# HORMA domain-containing protein 2 (Hormad2) in Mus musculus

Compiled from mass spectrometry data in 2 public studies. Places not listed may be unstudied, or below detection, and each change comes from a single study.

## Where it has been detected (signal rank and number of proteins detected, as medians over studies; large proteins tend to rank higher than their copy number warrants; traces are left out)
spermatocytes	no. 3000 of 7000 (1 study)
NIH-3T3 cells	no. 3500 of 5700 (1 study)
round spermatids	no. 4000 of 7000 (1 study)

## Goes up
zygotene vs leptotene spermatocytes [sorted male germ cells from mouse testis]: 2.4x (n=3)

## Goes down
early diplotene vs late pachytene spermatocytes [sorted male germ cells from mouse testis]: 1.7x (n=3)